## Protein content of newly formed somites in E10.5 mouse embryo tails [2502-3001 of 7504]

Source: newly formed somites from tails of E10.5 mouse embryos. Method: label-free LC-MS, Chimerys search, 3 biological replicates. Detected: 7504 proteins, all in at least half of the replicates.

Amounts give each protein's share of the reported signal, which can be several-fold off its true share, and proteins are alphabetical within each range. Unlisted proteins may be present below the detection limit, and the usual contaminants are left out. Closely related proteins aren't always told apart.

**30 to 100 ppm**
- Aaas Aladin
- Aak1 AP2-associated protein kinase 1
- Aars2 Alanine--tRNA ligase, mitochondrial
- Abcb7 Iron-sulfur clusters transporter ABCB7, mitochondrial
- Abcd3 ATP-binding cassette sub-family D member 3
- Acadvl Very long-chain specific acyl-CoA dehydrogenase, mitochondrial
- Acat1 Acetyl-CoA acetyltransferase, mitochondrial
- Acp1 Acid phosphatase 1, soluble
- Acsl3 Fatty acid CoA ligase Acsl3
- Acta2 Actin, aortic smooth muscle
- Actr1b Beta-centractin
- Acyp1 Acylphosphatase
- Ada Ada protein
- Adam10 Disintegrin and metalloproteinase domain-containing protein 10
- Afg2a ATPase family gene 2 protein homolog A
- Afg3l2 Mitochondrial inner membrane m-AAA protease component AFG3L2
- Agfg1 Arf-GAP domain and FG repeat-containing protein 1
- Ahdc1 Transcription factor Gibbin
- Aif1l Allograft inflammatory factor 1-like
- Akap12 A kinase (PRKA) anchor protein (Gravin) 12
- Akap13 A-kinase anchor protein 13
- Akr1e2 1,5-anhydro-D-fructose reductase
- Ank3 Ankyrin-3
- Ankle2 Ankyrin repeat and LEM domain-containing protein 2
- Ankrd28 Serine/threonine-protein phosphatase 6 regulatory ankyrin repeat subunit A
- Anxa7 Annexin A7
- Apoe Apolipoprotein E, isoform CRA_h
- Appl1 DCC-interacting protein 13-alpha
- Arf6 ADP-ribosylation factor 6
- Arfgap1 ADP-ribosylation factor GTPase-activating protein 1
- Arhgef40 Rho guanine nucleotide exchange factor 40
- Armc8 Armadillo repeat containing 8, isoform CRA_b
- Arpp19 cAMP-regulated phosphoprotein 19
- Atad2b ATPase family, AAA domain-containing 2B
- Atl2 Atlastin-2
- Atm Serine-protein kinase ATM
- Atp13a1 Endoplasmic reticulum transmembrane helix translocase
- Atp6v1c1 V-type proton ATPase subunit C 1
- Atr Serine/threonine-protein kinase ATR
- Bag2 BAG family molecular chaperone regulator 2
- Bag3 BCL2-associated athanogene 3
- Bcl7a B-cell CLL/lymphoma 7 protein family member A
- Bpnt2 Golgi-resident adenosine 3',5'-bisphosphate 3'-phosphatase
- C6EQJ5 ASL1/3110003A17Rik fusion protein
- Camsap1 Calmodulin-regulated spectrin-associated protein 1
- Carnmt1 Carnosine N-methyltransferase
- Ccdc47 PAT complex subunit CCDC47
- Ccdc86 Coiled-coil domain-containing protein 86
- Ccnk Cyclin-K
- Cdc27 Cell division cycle protein 27 homolog
- Cdk17 Cyclin-dependent kinase 17
- Cdkn2aip CDKN2A-interacting protein
- Cep55 Centrosomal protein of 55 kDa
- Cetn2 Centrin-2
- Ciao1 Probable cytosolic iron-sulfur protein assembly protein CIAO1
- Cisd2 CDGSH iron-sulfur domain-containing protein 2
- Cks1b Cyclin-dependent kinases regulatory subunit 1
- Clpb Putative uncharacterized protein
- Cnpy4 Protein canopy homolog 4
- Cog1 Putative uncharacterized protein
- Coro7 Coronin-7
- Cox7c Cytochrome c oxidase subunit 7C, mitochondrial
- Cpd Carboxypeptidase D
- Crlf3 Cytokine receptor-like factor 3
- Crocc Rootletin
- Crtap Cartilage-associated protein
- Csrp1 Csrp1 protein
- Cstb Cystatin-B
- Ctsa Carboxypeptidase
- Cux1 Homeobox protein cut-like 1
- Cwf19l1 CWF19-like protein 1
- Czib CXXC motif containing zinc binding protein
- Dcp1a mRNA-decapping enzyme 1A
- Dctpp1 dCTP pyrophosphatase 1
- Denr Density-regulated protein
- Dhx38 DEAH (Asp-Glu-Ala-His) box polypeptide 38
- Dip2b Disco-interacting protein 2 homolog B
- Dlgap4 Disks large-associated protein 4
- Dmap1 DNA methyltransferase 1-associated protein 1
- Dna2 DNA replication ATP-dependent helicase/nuclease DNA2
- Dnaaf10 Dynein axonemal assembly factor 10
- Dnaja3 DnaJ homolog subfamily A member 3, mitochondrial
- Dpy30 Protein dpy-30 homolog
- Dus3l tRNA-dihydrouridine(47) synthase
- Ehd4 EH-domain containing 4
- Eif1a Putative uncharacterized protein
- Elmo1 Engulfment and cell motility protein 1
- Elmo2 Engulfment and cell motility protein 2
- Emc2 MKIAA0103 protein
- Enoph1 Enolase-phosphatase E1
- Epb41l5 Band 4.1-like protein 5
- Epha4 Ephrin type-A receptor 4
- Ephb4 Ephrin type-B receptor 4
- Eri3 ERI1 exoribonuclease 3
- Etfdh Electron transfer flavoprotein-ubiquinone oxidoreductase, mitochondrial
- Exosc4 Exosome complex component RRP41
- Exosc9 Exosome complex component RRP45
- Fat1 FAT atypical cadherin 1
- Fhl3 Four and a half LIM domains protein 3
- Fignl1 Fidgetin-like protein 1
- Fis1 Mitochondrial fission 1 protein
- Fkbp2 Peptidyl-prolyl cis-trans isomerase FKBP2
- Fntb Protein farnesyltransferase subunit beta
- Focad Focadhesin
- Frg1 Protein FRG1
- Gak Cyclin-G-associated kinase
- Galnt1 Polypeptide N-acetylgalactosaminyltransferase 1
- Galnt2 Polypeptide N-acetylgalactosaminyltransferase
- Galnt7 N-acetylgalactosaminyltransferase 7
- Gatd3 Glutamine amidotransferase-like class 1 domain-containing protein 3, mitochondrial
- Get4 Golgi to ER traffic protein 4 homolog
- Glrx5 Glutaredoxin-related protein 5, mitochondrial
- Gmds GDP-mannose 4,6 dehydratase
- Gng5 Guanine nucleotide-binding protein G(I)/G(S)/G(O) subunit gamma-5
- Gnpda1 Glucosamine-6-phosphate deaminase 1
- Golga2 Golgin subfamily A member 2
- Golim4 Golgi integral membrane protein 4
- Gpkow G-patch domain and KOW motifs-containing protein
- Greb1 Protein GREB1
- Grk2 Protein-serine/threonine kinase
- H1f3 H15 domain-containing protein
- H2bc26 Histone H2B type 3-B
- Hacd3 Very-long-chain (3R)-3-hydroxyacyl-CoA dehydratase 3
- Haus3 HAUS augmin-like complex subunit 3
- Haus6 HAUS augmin-like complex, subunit 6
- Hemk2 Methyltransferase HEMK2
- Hexim1 Protein HEXIM1
- Hibch 3-hydroxyisobutyryl-CoA hydrolase, mitochondrial
- Hmgcr 3-hydroxy-3-methylglutaryl-coenzyme A reductase
- Homer3 Homer protein homolog 3
- Hspb1 Hspb1 protein
- Hspbap1 HSPB1-associated protein 1
- Hypk Huntingtin-interacting protein K
- Imp3 U3 small nucleolar ribonucleoprotein protein IMP3
- Imp4 U3 small nucleolar ribonucleoprotein protein IMP4
- Ints2 Uncharacterized protein
- Ints6 Integrator complex subunit 6
- Ints8 Integrator complex subunit 8
- Iqcb1 IQ calmodulin-binding motif-containing protein 1
- Iqgap2 Ras GTPase-activating-like protein IQGAP2
- Isy1 Pre-mRNA-splicing factor ISY1 homolog
- Itch MKIAA4011 protein
- Itgb5 Integrin beta
- Kctd15 BTB/POZ domain-containing protein KCTD15
- Kdm5c Lysine-specific demethylase 5C
- Kif22 Kinesin-like protein KIF22
- Klc4 Kinesin light chain 4
- Klhdc2 Kelch domain-containing protein 2
- Kpna6 Importin subunit alpha
- Krr1 KRR1 small subunit processome component homolog
- Lancl1 Glutathione S-transferase LANCL1
- Larp4b La-related protein 4B
- Llph
- Lpcat1 Lysophosphatidylcholine acyltransferase 1
- LRWD1 Leucine-rich repeat and WD repeat-containing protein 1
- Lsm14b Protein LSM14 homolog B
- Maged1 Putative uncharacterized protein
- Magi1 Membrane-associated guanylate kinase, WW and PDZ domain-containing protein 1
- Map4k5 Mitogen-activated protein kinase kinase kinase kinase
- Mark3 MAP/microtubule affinity-regulating kinase 3
- Mcrs1 Putative uncharacterized protein
- Mdp1 Magnesium-dependent phosphatase 1
- Meox1 Homeobox protein MOX-1
- Mepce 7SK snRNA methylphosphate capping enzyme
- Mfap2 Microfibril-associated glycoprotein 1
- Mfn1 Mitofusin-1
- Minpp1 Multiple inositol polyphosphate phosphatase 1
- Mix23 Protein MIX23
- Mkln1 Muskelin
- Morc2a ATPase MORC2A
- Morf4l2 Mortality factor 4-like protein 2
- Mpi Mannose-6-phosphate isomerase
- Mrc2 C-type mannose receptor 2
- Mrpl21 Large ribosomal subunit protein bL21m
- Mrpl3 Mitochondrial ribosomal protein L3
- Mrpl38 Large ribosomal subunit protein mL38
- Mrpl4 Large ribosomal subunit protein uL4m
- Mrps23 Small ribosomal subunit protein mS23
- Mrps31 Small ribosomal subunit protein mS31
- Mrps34 Small ribosomal subunit protein mS34
- Mrps7 Small ribosomal subunit protein uS7m
- Msra Mitochondrial peptide methionine sulfoxide reductase
- Mthfd2 Bifunctional methylenetetrahydrofolate dehydrogenase/cyclohydrolase, mitochondrial
- Naa40 N-alpha-acetyltransferase 40
- Nadk2 NAD kinase 2, mitochondrial
- Ncapd3 Jacobsen syndrome region 2 protein
- Ncapg2 Condensin-2 complex subunit G2
- Ncdn Neurochondrin
- Ncstn MKIAA0253 protein
- Nde1 Nuclear distribution protein nudE homolog 1
- Ndufa12 NADH dehydrogenase [ubiquinone] 1 alpha subcomplex subunit 12
- Ndufa7 NADH dehydrogenase [ubiquinone] 1 alpha subcomplex subunit 7
- Ndufb4 Ndufb4 protein
- Ndufs6 NADH dehydrogenase [ubiquinone] iron-sulfur protein 6, mitochondrial
- Ndufv2 NADH dehydrogenase [ubiquinone] flavoprotein 2, mitochondrial
- Nek7 Serine/threonine-protein kinase Nek7
- Nelfa Putative uncharacterized protein
- Nelfcd Negative elongation factor D
- Niban2 Protein Niban 2
- Nipsnap3b Protein NipSnap homolog 3B
- Noc3l Nucleolar complex protein 3 homolog
- Nol10 Putative uncharacterized protein
- Nrp2 Neuropilin-2
- Ntmt1 N-terminal Xaa-Pro-Lys N-methyltransferase 1
- Nudt9 ADP-ribose pyrophosphatase, mitochondrial
- Orc3 Origin recognition complex subunit 3
- Osbp Oxysterol-binding protein 1
- Osbpl11 Oxysterol-binding protein
- Paip2 Putative uncharacterized protein
- Pak4 Serine/threonine-protein kinase PAK 4
- Pard3 Par-3 (Partitioning defective 3) homolog (C. elegans)
- Pbx1 Pre-B-cell leukemia transcription factor 1
- Pccb Propionyl Coenzyme A carboxylase, beta polypeptide
- Pcyox1l Prenylcysteine oxidase 1-like
- Pcyt1a Choline-phosphate cytidylyltransferase A
- Pde12 2',5'-phosphodiesterase 12
- Pdhx Pyruvate dehydrogenase protein X component, mitochondrial
- Pdlim1 PDZ and LIM domain protein 1
- Pelo Protein pelota homolog
- Pex14 Peroxisomal membrane protein PEX14
- Pfdn4 Prefoldin subunit 4
- Pgrmc2 Membrane-associated progesterone receptor component 2
- Phf2 Lysine-specific demethylase PHF2
- Phf23 PHD finger protein 23
- Pik3r4 Phosphatidylinositol 3 kinase, regulatory subunit, polypeptide 4, p150
- Pip4k2b Phosphatidylinositol 5-phosphate 4-kinase type-2 beta
- Plcb3 1-phosphatidylinositol 4,5-bisphosphate phosphodiesterase beta-3
- Pmm2 Phosphomannomutase
- Pofut2 Putative uncharacterized protein
- Poglut1 Protein O-glucosyltransferase 1
- Polr1e DNA-directed RNA polymerase I subunit RPA49
- Polr2g DNA-directed RNA polymerase II subunit RPB7
- Polr3d DNA-directed RNA polymerase III subunit RPC4
- Ppa2 Inorganic pyrophosphatase 2, mitochondrial
- Pphln1 Periphilin-1
- Ppp1r18 Phostensin
- Ppp2ca Serine/threonine-protein phosphatase 2A catalytic subunit alpha isoform
- Ppp2r5e Serine/threonine-protein phosphatase 2A 56 kDa regulatory subunit epsilon isoform
- Prdx5 Peroxiredoxin-5, mitochondrial
- Prkaa1 5'-AMP-activated protein kinase catalytic subunit alpha-1
- Prkrip1 PRKR-interacting protein 1
- Prune1 Exopolyphosphatase PRUNE1
- Psme3ip1 PSME3-interacting protein
- Psmf1 Uncharacterized protein
- Ptgfrn Prostaglandin F2 receptor negative regulator
- Ptp4a2 Protein tyrosine phosphatase type IVA 2
- Pus1 Pseudouridylate synthase 1 homolog
- Pxn Paxillin
- Pzp Pregnancy zone protein
- Q6PIU9 Uncharacterized protein FLJ45252 homolog
- Qtrt2 Queuine tRNA-ribosyltransferase accessory subunit 2
- Rab3gap2 Rab3 GTPase-activating protein non-catalytic subunit
- Rab8b RAB8B, member RAS oncogene family
- Rabep1 Rab GTPase-binding effector protein 1
- Rabggta Putative uncharacterized protein
- Racgap1 Rac GTPase-activating protein 1
- Ranbp9 Ran-binding protein 9
- Rbbp6 E3 ubiquitin-protein ligase RBBP6
- Rbfox2 RNA binding protein fox-1 homolog 2
- Rbm5 RNA-binding protein 5
- Rcl1 RNA 3'-terminal phosphate cyclase-like protein
- Rdh11 Retinol dehydrogenase 11
- Rhog Putative uncharacterized protein
- Riox1 Ribosomal oxygenase 1
- Riox2 Ribosomal oxygenase 2
- Rnaseh2b Ribonuclease H2 subunit B
- Rpe Ribulose-phosphate 3-epimerase
- Rptor Putative uncharacterized protein
- Rrp15 RRP15-like protein
- Rsrc2 Arginine/serine-rich coiled-coil protein 2
- Scamp3 Secretory carrier-associated membrane protein
- Scpep1 Retinoid-inducible serine carboxypeptidase
- Sdhd Succinate dehydrogenase [ubiquinone] cytochrome b small subunit, mitochondrial
- Septin8 Septin-8
- Setd1a Histone-lysine N-methyltransferase SETD1A
- Sfswap Splicing factor, suppressor of white-apricot homolog
- Sh3bp1 SH3 domain-binding protein 1
- Skic2 Superkiller complex protein 2
- Slc12a2 Solute carrier family 12 member 2
- Slc25a10 Mitochondrial dicarboxylate carrier
- Slc25a24 Mitochondrial adenyl nucleotide antiporter SLC25A24
- Slfn9 Schlafen family member 9
- Smad5 Mothers against decapentaplegic homolog 5
- Smap1 Stromal membrane-associated protein 1
- Smarcc2 SWI/SNF complex subunit SMARCC2
- Smoc1 SPARC-related modular calcium-binding protein 1
- Snap47 Synaptosomal-associated protein 47
- Spag9 C-Jun-amino-terminal kinase-interacting protein 4
- Ssr4 Putative uncharacterized protein
- Strn4 Striatin-4
- Swi5 DNA repair protein SWI5 homolog
- Tab1 TGF-beta-activated kinase 1 and MAP3K7-binding protein 1
- Tagln Transgelin
- Tarbp1 tRNA (guanosine(18)-2'-O)-methyltransferase TARBP1
- Tax1bp1 Tax1-binding protein 1 homolog
- Tbc1d8b TBC1 domain family member 8B
- Tbrg4 FAST kinase domain-containing protein 4
- Tdrd3 Tudor domain-containing protein 3
- Tfg TFG protein
- Thyn1 Thymocyte nuclear protein 1
- Timm23 Mitochondrial import inner membrane translocase subunit TIM23
- Timm8b Mitochondrial import inner membrane translocase subunit Tim8 B
- Tmem43 Transmembrane protein 43
- Tnpo2 Transportin-2
- Trip10 Cdc42-interacting protein 4
- Trip6 Thyroid receptor-interacting protein 6
- Tsen34 tRNA-splicing endonuclease subunit Sen34
- Tsr2 Pre-rRNA-processing protein TSR2 homolog
- Ttc4 Putative uncharacterized protein
- Ttf2 Transcription termination factor 2
- Tti1 TELO2-interacting protein 1 homolog
- Twf2 Twinfilin-2
- Uap1 Putative uncharacterized protein
- Ube2e2 Ubiquitin-conjugating enzyme E2 E2
- Ubl7 Putative uncharacterized protein
- Ubr7 Putative E3 ubiquitin-protein ligase UBR7
- Ufm1 Ubiquitin-fold modifier 1
- Usp34 Ubiquitin carboxyl-terminal hydrolase 34
- Usp42 Ubiquitin carboxyl-terminal hydrolase 42
- Vezt Vezatin
- Washc5 WASH complex subunit 5
- Wdr26 WD repeat-containing protein 26
- Wdr4 tRNA (guanine-N(7)-)-methyltransferase non-catalytic subunit WDR4
- Wdr70 WD repeat-containing protein 70
- Xpo6 Exportin-6
- Yy1 Transcriptional repressor protein YY1
- Zmat2 Zinc finger matrin-type protein 2
- Zmpste24 CAAX prenyl protease 1 homolog
- Znf516 Zinc finger protein 516
- Znf771 Zinc finger protein 771

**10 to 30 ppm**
- Abraxas2 BRISC complex subunit Abro1
- Acadm Medium-chain specific acyl-CoA dehydrogenase, mitochondrial
- Acadsb Acyl-Coenzyme A dehydrogenase, short/branched chain
- Acot9 Acyl-coenzyme A thioesterase 9, mitochondrial
- Acsl4 Long-chain-fatty-acid--CoA ligase 4
- Actbl2 Beta-actin-like protein 2
- Adi1 Acireductone dioxygenase
- Agk Acylglycerol kinase, mitochondrial
- Akap9 A-kinase anchor protein 9
- Akr1b10 Aldo-keto reductase family 1, member B10 (aldose reductase)
- Aldh5a1 Succinate-semialdehyde dehydrogenase, mitochondrial
- Alkbh5 RNA demethylase ALKBH5
- Arhgap17 Rho GTPase-activating protein 17
- Atf7ip Activating transcription factor 7-interacting protein 1
- Atp1a2 Sodium/potassium-transporting ATPase subunit alpha
- Atp6v0d1 V-type proton ATPase subunit d 1
- Aurkb Aurora kinase B
- Bckdhb 2-oxoisovalerate dehydrogenase subunit beta, mitochondrial
- Btf3l4 Transcription factor BTF3
- Bud23 Uncharacterized protein
- Cdca8 Borealin
- Cdkn1c Cyclin-dependent kinase inhibitor 1C
- Cep76 Centrosomal protein of 76 kDa
- Chp1 Calcineurin B homologous protein 1
- Clptm1 Putative lipid scramblase CLPTM1
- Cnpy3 Protein canopy homolog 3
- Cog4 Conserved oligomeric Golgi complex subunit 4
- Commd3 COMM domain-containing protein 3
- Crot Peroxisomal carnitine O-octanoyltransferase
- Cryz Quinone oxidoreductase
- Cryzl1 Quinone oxidoreductase-like protein 1
- Dctn3 Dynactin subunit 3
- Dcun1d5 DCN1-like protein 5
- Dpm1 Dolichol-phosphate mannosyltransferase subunit 1
- Eci2 Enoyl-CoA delta isomerase 2
- Efhd2 EF-hand domain-containing protein D2
- Emb Embigin
- Eml1 Echinoderm microtubule-associated protein-like 1
- Erap1 Endoplasmic reticulum aminopeptidase 1
- Erbin Erbb2 interacting protein
- Exoc4 MKIAA1699 protein
- Exoc7 Exocyst complex component 7
- Fgb Fibrinogen, B beta polypeptide, isoform CRA_a
- Fnbp1l Formin-binding protein 1-like
- Fth1 Ferritin heavy chain
- Fuca1 Putative uncharacterized protein
- Gale UDP-glucose 4-epimerase
- Gins3 DNA replication complex GINS protein PSF3
- Gins4 DNA replication complex GINS protein SLD5
- Glmn Glomulin
- Glul Glutamine synthetase
- Gne Bifunctional UDP-N-acetylglucosamine 2-epimerase/N-acetylmannosamine kinase
- Gusb Beta-glucuronidase
- Haus5 HAUS augmin-like complex subunit 5
- Hmgcl Hydroxymethylglutaryl-CoA lyase, mitochondrial
- Hpcal1 Hippocalcin-like protein 1
- Ints14 Integrator complex subunit 14
- Iqgap3 IQ motif-containing GTPase-activating protein 3
- Kat7 Histone acetyltransferase
- Klhl22 Kelch-like protein 22
- Kmt2d Histone-lysine N-methyltransferase
- Lamp1 Lysosomal membrane glycoprotein 1, isoform CRA_a
- Lgals1 Galectin-1
- Lrrfip1 Leucine-rich repeat flightless-interacting protein 1
- Lsm12 Protein LSM12
- Ltv1 Protein LTV1 homolog
- Med14 Mediator of RNA polymerase II transcription subunit 14
- Med24 Mediator of RNA polymerase II transcription subunit 24
- Mettl13 eEF1A lysine and N-terminal methyltransferase
- Mpdz Multiple PDZ domain protein
- Mrpl1 Large ribosomal subunit protein uL1m
- Mrpl16 Large ribosomal subunit protein uL16m
- Mrpl17 Large ribosomal subunit protein bL17m
- Mrpl2 Large ribosomal subunit protein uL2m
- Mrpl28 Large ribosomal subunit protein bL28m
- Mrps35 28S ribosomal protein S35, mitochondrial
- Mtx1 Metaxin-1
- Mtx2 Metaxin-2
- Naxd ATP-dependent (S)-NAD(P)H-hydrate dehydratase
- Nck1 SH2/SH3 adapter protein Nck1
- Ndufa5 NADH dehydrogenase [ubiquinone] 1 alpha subcomplex subunit 5
- Ndufb3 NADH dehydrogenase [ubiquinone] 1 beta subcomplex subunit 3
- Ndufb5 Putative uncharacterized protein
- Ndufb6 NADH dehydrogenase [ubiquinone] 1 beta subcomplex subunit 6
- Nfkb1 Nuclear factor NF-kappa-B p105 subunit
- Nfyc Nuclear transcription factor Y subunit gamma
- Nhlrc2 NHL repeat containing 2
- Nipsnap2 Protein NipSnap homolog 2
- Nmt2 Glycylpeptide N-tetradecanoyltransferase 2
- Nosip Nitric oxide synthase-interacting protein
- Npc2 Putative uncharacterized protein
- Nrf1 Nrf1 protein
- Nsmce2 E3 SUMO-protein ligase NSE2
- Nxt1 NTF2-related export protein 1
- Oard1 Putative uncharacterized protein
- Orc2 Origin recognition complex, subunit 2-like (S. cerevisiae)
- Pakap A-kinase anchor protein 2
- Pals1 Membrane protein, palmitoylated 5 (MAGUK p55 subfamily member 5)
- Pdxp Chronophin
- Phip PH-interacting protein
- Phldb2 Pleckstrin homology-like domain family B member 2
- Pih1d1 PIH1 domain-containing protein 1
- Plch1 Phosphoinositide phospholipase C
- Plekha5 Pleckstrin homology domain-containing, family A member 5
- Plxna1 Plexin-A1
- Pno1 RNA-binding protein PNO1
- Polr3b DNA-directed RNA polymerase III subunit RPC2
- Pom121 Nuclear envelope pore membrane protein POM 121
- Pou2f1 POU domain protein
- Ppcs Phosphopantothenate--cysteine ligase
- Ppif Peptidyl-prolyl cis-trans isomerase F, mitochondrial
- Ppip5k2 Inositol hexakisphosphate and diphosphoinositol-pentakisphosphate kinase 2
- Ppm1a Protein phosphatase 1A
- Prcc Papillary renal cell carcinoma (Translocation-associated)
- Prcp Lysosomal Pro-X carboxypeptidase
- Prkcd Protein kinase C delta type
- Prkdc DNA-dependent protein kinase catalytic subunit
- Prrc1 Protein PRRC1
- QNG1 Queuosine 5'-phosphate N-glycosylase/hydrolase
- Qser1 Glutamine and serine-rich protein 1
- Qtrt1 Queuine tRNA-ribosyltransferase catalytic subunit 1
- Rbm15b Putative RNA-binding protein 15B
- Rbm45 RNA-binding protein 45
- Rbm7 MCG9666, isoform CRA_d
- Rhot1 Mitochondrial Rho GTPase 1
- Rilpl1 RILP-like protein 1
- Riok1 Serine/threonine-protein kinase RIO1
- Riok2 Serine/threonine-protein kinase RIO2
- Rnaseh2c Ribonuclease H2 subunit C
- Rps19bp1 Active regulator of SIRT1
- Rragc Ras-related GTP-binding protein C
- S100a6 Protein S100-A6
- Sccpdh Saccharopine dehydrogenase-like oxidoreductase
- Scyl1 N-terminal kinase-like protein
- Selenbp1 Methanethiol oxidase
- Serpina1d Alpha-1-antitrypsin 1-4
- Shc1 SHC-transforming protein 1
- Slc25a22 Mitochondrial glutamate carrier 1
- Slc4a7 Anion exchange protein
- Smarcd2 SWI/SNF-related matrix-associated actin-dependent regulator of chromatin subfamily D member 2
- Smg1 Serine/threonine-protein kinase SMG1
- Spc25 Kinetochore protein Spc25
- Spcs1 Signal peptidase complex subunit 1
- Spta1 Spectrin alpha chain, erythrocytic 1
- Srgap2 SLIT-ROBO Rho GTPase-activating protein 2
- Suv39h1 Histone-lysine N-methyltransferase
- Tbl2 Transducin beta-like protein 2
- Tfcp2 Alpha-globin transcription factor CP2
- Tmem11 Transmembrane protein 11, mitochondrial
- Tmx1 Thioredoxin-related transmembrane protein 1
- Tmx2 Thioredoxin-related transmembrane protein 2
- Tmx3 Protein disulfide-isomerase TMX3
- Toe1 Target of EGR1 protein 1
- Trmt1 tRNA (guanine(26)-N(2))-dimethyltransferase
- Trmt5 tRNA (guanine(37)-N(1))-methyltransferase
- Trp53bp2 Transformation-related protein 53-binding protein 2
- Ttk Putative uncharacterized protein
- Uba5 Ubiquitin-like modifier-activating enzyme 5
- Usp11 Ubiquitin carboxyl-terminal hydrolase 11
- Vcam1 Vascular cell adhesion protein 1
- Vps13c Intermembrane lipid transfer protein VPS13C
- Vps25 Vacuolar protein-sorting-associated protein 25
- Vps45 Vacuolar protein sorting-associated protein 45
- Wasf2 Actin-binding protein WASF2
- Wdr11 Bromodomain and WD repeat domain containing 2, isoform CRA_a
- Wdr37 Putative uncharacterized protein
- Zc3h13 Zinc finger CCCH domain-containing protein 13
- Zfp622 Cytoplasmic 60S subunit biogenesis factor ZNF622
- Znf629 Zinc finger protein 629
- Zyg11b Protein zyg-11 homolog B